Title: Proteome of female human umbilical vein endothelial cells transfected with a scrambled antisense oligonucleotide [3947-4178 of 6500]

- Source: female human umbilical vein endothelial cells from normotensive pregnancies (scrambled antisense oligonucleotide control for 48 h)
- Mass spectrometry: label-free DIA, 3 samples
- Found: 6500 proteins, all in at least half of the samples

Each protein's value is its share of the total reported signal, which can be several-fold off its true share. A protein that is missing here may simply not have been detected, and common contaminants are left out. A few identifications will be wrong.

rank	gene	protein	amount (ppm)
3947	NME7	Nucleoside diphosphate kinase homolog 7	21
3948	STK39	STE20/SPS1-related proline-alanine-rich protein kinase	21
3949	PARP12	Protein mono-ADP-ribosyltransferase PARP12	21
3950	AFG2A	ATPase family gene 2 protein homolog A	21
3951	ARFGEF2	Brefeldin A-inhibited guanine nucleotide-exchange protein 2	21
3952	PDCL	Phosducin-like protein	21
3953	TIE1	Tyrosine-protein kinase receptor Tie-1	21
3954	STXBP5	Syntaxin-binding protein 5	21
3955	SLC7A11	Cystine/glutamate transporter	21
3956	EARS2	Nondiscriminating glutamyl-tRNA synthetase EARS2, mitochondrial	21
3957	TMX2	Thioredoxin-related transmembrane protein 2	21
3958	NARS2	Asparaginyl-tRNA synthetase	21
3959	SLC38A2	Sodium-coupled neutral amino acid symporter 2	21
3960	RSRC2	Arginine/serine-rich coiled-coil protein 2	21
3961	RNF14	E3 ubiquitin-protein ligase RNF14	21
3962	TAB1	TGF-beta-activated kinase 1 and MAP3K7-binding protein 1	21
3963	PKN2	Serine/threonine-protein kinase N2	21
3964	GEMIN7	Gem-associated protein 7	21
3965	CAND2	Cullin-associated NEDD8-dissociated protein 2	21
3966	ZFYVE16	Zinc finger FYVE domain-containing protein 16	21
3967	CHPF2	Chondroitin sulfate glucuronyltransferase	21
3968	CASK	Peripheral plasma membrane protein CASK	21
3969	MRPS6	Small ribosomal subunit protein bS6m	21
3970	POLR3A	DNA-directed RNA polymerase III subunit RPC1	21
3971	DENND4C	DENN domain-containing protein 4C	21
3972	RPRD1A	Regulation of nuclear pre-mRNA domain-containing protein 1A	21
3973	SRA1	Steroid receptor RNA activator 1	21
3974	TMEM165	Putative divalent cation/proton antiporter TMEM165	21
3975	SPC25	Kinetochore protein Spc25	21
3976	TPST2	Protein-tyrosine sulfotransferase 2	21
3977	NTAN1	Protein N-terminal asparagine amidohydrolase	21
3978	PALS2	Protein PALS2	21
3979	HRAS	GTPase HRas	21
3980	KIF2A	Kinesin-like protein KIF2A	21
3981	PCID2	PCI domain-containing protein 2	21
3982	NUDT4B	Diphosphoinositol polyphosphate phosphohydrolase NUDT4B	21
3983	DCBLD1	Discoidin, CUB and LCCL domain-containing protein 1	21
3984	SLC12A9	Solute carrier family 12 member 9	21
3985	PRCC	Proline-rich protein PRCC	21
3986	STK3	Serine/threonine-protein kinase 3	21
3987	ACSL1	Long-chain-fatty-acid--CoA ligase 1	21
3988	TIMM9	Mitochondrial import inner membrane translocase subunit Tim9	21
3989	PITHD1	PITH domain-containing protein 1	21
3990	UQCC2	Ubiquinol-cytochrome c reductase complex assembly factor 2	21
3991	DRAP1	Dr1-associated corepressor	21
3992	YY1	Transcriptional repressor protein YY1	21
3993	SH2D3C	SH2 domain-containing protein 3C	21
3994	BCL2L1	Bcl-2-like protein 1	21
3995	KTI12	Protein KTI12 homolog	21
3996	TECPR1	Tectonin beta-propeller repeat-containing protein 1	21
3997	CDC42EP2	Cdc42 effector protein 2	21
3998	MCU	Calcium uniporter protein, mitochondrial	21
3999	DPH1	2-(3-amino-3-carboxypropyl)histidine synthase subunit 1	21
4000	BICD2	Protein bicaudal D homolog 2	21
4001	RIPK1	Receptor-interacting serine/threonine-protein kinase 1	21
4002	C5orf22	UPF0489 protein C5orf22	21
4003	RELCH	RAB11-binding protein RELCH	21
4004	PPP2R5E	Serine/threonine-protein phosphatase 2A 56 kDa regulatory subunit epsilon isoform	21
4005	MYD88	Myeloid differentiation primary response protein MyD88	21
4006	MRPS30	Large ribosomal subunit protein mL65	21
4007	PIP4K2B	Phosphatidylinositol 5-phosphate 4-kinase type-2 beta	21
4008	PPOX	Protoporphyrinogen oxidase	21
4009	SSNA1	Microtubule nucleation factor SSNA1	21
4010	TLE3	Transducin-like enhancer protein 3	21
4011	SCLY	Selenocysteine lyase	21
4012	RGS10	Regulator of G-protein signaling 10	21
4013	HYI	Putative hydroxypyruvate isomerase	21
4014	RMND5A	E3 ubiquitin-protein transferase RMND5A	21
4015	CDC27	Cell division cycle protein 27 homolog	21
4016	NDUFA11	NADH dehydrogenase [ubiquinone] 1 alpha subcomplex subunit 11	21
4017	TRIM33	E3 ubiquitin-protein ligase TRIM33	21
4018	CRELD1	Protein disulfide isomerase CRELD1	21
4019	C2orf49	Ashwin	21
4020	SLC25A10	Mitochondrial dicarboxylate carrier	21
4021	FAM241A	Uncharacterized protein FAM241A	21
4022	EHMT2	Histone-lysine N-methyltransferase EHMT2	20
4023	COX20	Cytochrome c oxidase assembly protein COX20, mitochondrial	20
4024	RBCK1	RanBP-type and C3HC4-type zinc finger-containing protein 1	20
4025	CHMP7	Charged multivesicular body protein 7	20
4026	HERC6	Probable E3 ubiquitin-protein ligase HERC6	20
4027	ANAPC4	Anaphase-promoting complex subunit 4	20
4028	ORC5	Origin recognition complex subunit 5	20
4029	BRI3	Membrane protein BRI3	20
4030	NHSL1	NHS-like protein 1	20
4031	ACYP1	Acylphosphatase-1	20
4032	RBPMS	RNA-binding protein with multiple splicing	20
4033	SPATS2	Spermatogenesis-associated serine-rich protein 2	20
4034	SORBS3	Vinexin	20
4035	RAB22A	Ras-related protein Rab-22A	20
4036	RANGRF	Ran guanine nucleotide release factor	20
4037	SMARCB1	SWI/SNF-related matrix-associated actin-dependent regulator of chromatin subfamily B member 1	20
4038	ACSF2	Medium-chain acyl-CoA ligase ACSF2, mitochondrial	20
4039	DUS1L	tRNA-dihydrouridine(16/17) synthase [NAD(P)(+)]-like	20
4040	MROH1	Maestro heat-like repeat-containing protein family member 1	20
4041	SMTN	Smoothelin	20
4042	KCTD9	BTB/POZ domain-containing protein KCTD9	20
4043	RDH14	Retinol dehydrogenase 14	20
4044	TRAF2	TNF receptor-associated factor 2	20
4045	MED6	Mediator of RNA polymerase II transcription subunit 6	20
4046	SAMD4B	Protein Smaug homolog 2	20
4047	PEX16	Peroxisomal membrane protein PEX16	20
4048	POP7	Ribonuclease P protein subunit p20	20
4049	RIOX2	Ribosomal oxygenase 2	20
4050	ZDHHC3	Palmitoyltransferase ZDHHC3	20
4051	TSEN34	tRNA-splicing endonuclease subunit Sen34	20
4052	MSRA	Mitochondrial peptide methionine sulfoxide reductase	20
4053	TUT7	Terminal uridylyltransferase 7	20
4054	BCL10	B-cell lymphoma/leukemia 10	20
4055	VPS37B	Vacuolar protein sorting-associated protein 37B	20
4056	MAP7D3	MAP7 domain-containing protein 3	20
4057	DPYD	Dihydropyrimidine dehydrogenase [NADP(+)]	20
4058	ECI1	Enoyl-CoA delta isomerase 1, mitochondrial	20
4059	PPP4R3B	Serine/threonine-protein phosphatase 4 regulatory subunit 3B	20
4060	HSD17B7	3-keto-steroid reductase/17-beta-hydroxysteroid dehydrogenase 7	20
4061	GPD1L	Glycerol-3-phosphate dehydrogenase 1-like protein	20
4062	PACC1	Proton-activated chloride channel	20
4063	CPNE8	Copine-8	20
4064	PEX5	Peroxisomal targeting signal 1 receptor	20
4065	DOCK10	Dedicator of cytokinesis protein 10	20
4066	TK1	Thymidine kinase, cytosolic	20
4067	CHD2	Chromodomain-helicase-DNA-binding protein 2	20
4068	SNRNP27	U4/U6.U5 small nuclear ribonucleoprotein 27 kDa protein	20
4069	SCO2	Protein SCO2 homolog, mitochondrial	20
4070	MED4	Mediator of RNA polymerase II transcription subunit 4	20
4071	TVP23B	Golgi apparatus membrane protein TVP23 homolog B	20
4072	UTP3	Something about silencing protein 10	20
4073	ZC3H7A	Zinc finger CCCH domain-containing protein 7A	20
4074	SPRYD7	SPRY domain-containing protein 7	20
4075	LIN7C	Protein lin-7 homolog C	20
4076	TUSC2	Tumor suppressor candidate 2	20
4077	ATPAF2	ATP synthase mitochondrial F1 complex assembly factor 2	20
4078	NCBP2	Nuclear cap-binding protein subunit 2	20
4079	RHOT2	Mitochondrial Rho GTPase 2	20
4080	SCO1	Protein SCO1 homolog, mitochondrial	20
4081	COX17	Cytochrome c oxidase copper chaperone	20
4082	AP4B1	AP-4 complex subunit beta-1	20
4083	TRRAP	Transformation/transcription domain-associated protein	20
4084	CCNH	Cyclin-H	20
4085	DDB2	DNA damage-binding protein 2	20
4086	HSD17B11	Estradiol 17-beta-dehydrogenase 11	20
4087	GSK3A	Glycogen synthase kinase-3 alpha	20
4088	RAB34	Ras-related protein Rab-34	20
4089	LLGL1	Lethal(2) giant larvae protein homolog 1	20
4090	TMEM115	Transmembrane protein 115	20
4091	MAN1A2	Mannosyl-oligosaccharide 1,2-alpha-mannosidase IB	20
4092	FBXO22	F-box only protein 22	20
4093	FOSL1	Fos-related antigen 1	20
4094	DNASE1L1	Deoxyribonuclease-1-like 1	20
4095	NPRL3	GATOR1 complex protein NPRL3	20
4096	ADAM17	Disintegrin and metalloproteinase domain-containing protein 17	20
4097	RRP8	Ribosomal RNA-processing protein 8	20
4098	BNIP2	BCL2/adenovirus E1B 19 kDa protein-interacting protein 2	20
4099	MFN1	Mitofusin-1	20
4100	TAF9B	Transcription initiation factor TFIID subunit 9B	20
4101	COX7C	Cytochrome c oxidase subunit 7C, mitochondrial	20
4102	MRPL32	Large ribosomal subunit protein bL32m	20
4103	GON7	EKC/KEOPS complex subunit GON7	20
4104	GTF3C5	General transcription factor 3C polypeptide 5	20
4105	NDUFA8	NADH dehydrogenase [ubiquinone] 1 alpha subcomplex subunit 8	20
4106	INPP4A	Inositol polyphosphate-4-phosphatase type I A	20
4107	RMDN3	Regulator of microtubule dynamics protein 3	19
4108	STARD7	StAR-related lipid transfer protein 7, mitochondrial	19
4109	CALCOCO2	Calcium-binding and coiled-coil domain-containing protein 2	19
4110	AGPAT3	1-acyl-sn-glycerol-3-phosphate acyltransferase gamma	19
4111	NUDT4	Diphosphoinositol polyphosphate phosphohydrolase 2	19
4112	FAM118B	Protein FAM118B	19
4113	LANCL2	LanC-like protein 2	19
4114	ZC3H4	Zinc finger CCCH domain-containing protein 4	19
4115	MED15	Mediator of RNA polymerase II transcription subunit 15	19
4116	CST3	Cystatin-C	19
4117	AGFG2	Arf-GAP domain and FG repeat-containing protein 2	19
4118	NTPCR	Cancer-related nucleoside-triphosphatase	19
4119	TCAF1	TRPM8 channel-associated factor 1	19
4120	DIPK2A	Divergent protein kinase domain 2A	19
4121	WDR7	WD repeat-containing protein 7	19
4122	MORF4L1	Mortality factor 4-like protein 1	19
4123	SEC62	Translocation protein SEC62	19
4124	ZFP36L1	mRNA decay activator protein ZFP36L1	19
4125	HPF1	Histone PARylation factor 1	19
4126	SMNDC1	Survival of motor neuron-related-splicing factor 30	19
4127	PDPK1	3-phosphoinositide-dependent protein kinase 1	19
4128	RPP25	Ribonuclease P protein subunit p25	19
4129	ABLIM1	Actin-binding LIM protein 1	19
4130	TSSC4	U5 small nuclear ribonucleoprotein TSSC4	19
4131	MOSPD2	Motile sperm domain-containing protein 2	19
4132	TTL	Tubulin--tyrosine ligase	19
4133	ASB6	Ankyrin repeat and SOCS box protein 6	19
4134	RPF1	Ribosome production factor 1	19
4135	TTC7B	Tetratricopeptide repeat protein 7B	19
4136	ROBO1	Roundabout homolog 1	19
4137	SERPING1	Plasma protease C1 inhibitor	19
4138	ECD	Protein ecdysoneless homolog	19
4139	TMEM230	Transmembrane protein 230	19
4140	USP13	Ubiquitin carboxyl-terminal hydrolase 13	19
4141	TBCC	Tubulin-specific chaperone C	19
4142	MSTO1	Protein misato homolog 1	19
4143	KDM2A	Lysine-specific demethylase 2A	19
4144	GTF2H2	General transcription factor IIH subunit 2	19
4145	DCUN1D5	DCN1-like protein 5	19
4146	CIP2A	Protein CIP2A	19
4147	NIBAN1	Protein Niban 1	19
4148	TRIT1	tRNA dimethylallyltransferase	19
4149	GASK1B	Golgi-associated kinase 1B	19
4150	COQ9	Ubiquinone biosynthesis protein COQ9, mitochondrial	19
4151	RCOR1	REST corepressor 1	19
4152	VPS39	Vam6/Vps39-like protein	19
4153	KANK2	KN motif and ankyrin repeat domain-containing protein 2	19
4154	EIF2AK4	eIF-2-alpha kinase GCN2	19
4155	PPP1R12C	Protein phosphatase 1 regulatory subunit 12C	19
4156	TPBG	Trophoblast glycoprotein	19
4157	PTK7	Inactive tyrosine-protein kinase 7	19
4158	SSU72	RNA polymerase II subunit A C-terminal domain phosphatase SSU72	19
4159	CLASP2	CLIP-associating protein 2	19
4160	TKFC	Triokinase/FMN cyclase	19
4161	EFR3A	Protein EFR3 homolog A	19
4162	MKI67	Proliferation marker protein Ki-67	19
4163	PRPF38A	Pre-mRNA-splicing factor 38A	19
4164	MAPKAPK3	MAP kinase-activated protein kinase 3	19
4165	SOX18	Transcription factor SOX-18	19
4166	LARP7	La-related protein 7	19
4167	ASH2L	Set1/Ash2 histone methyltransferase complex subunit ASH2	19
4168	SNAPIN	SNARE-associated protein Snapin	19
4169	NDUFA7	NADH dehydrogenase [ubiquinone] 1 alpha subcomplex subunit 7	19
4170	IGFBP2	Insulin-like growth factor-binding protein 2	19
4171	ZC2HC1A	Zinc finger C2HC domain-containing protein 1A	19
4172	EPHA4	Ephrin type-A receptor 4	19
4173	RBBP6	E3 ubiquitin-protein ligase RBBP6	19
4174	PLXNB2	Plexin-B2	19
4175	NFATC4	Nuclear factor of activated T-cells, cytoplasmic 4	19
4176	LRRC17	Leucine-rich repeat-containing protein 17	19
4177	MRPL30	Large ribosomal subunit protein uL30m	19
4178	THOC5	THO complex subunit 5	19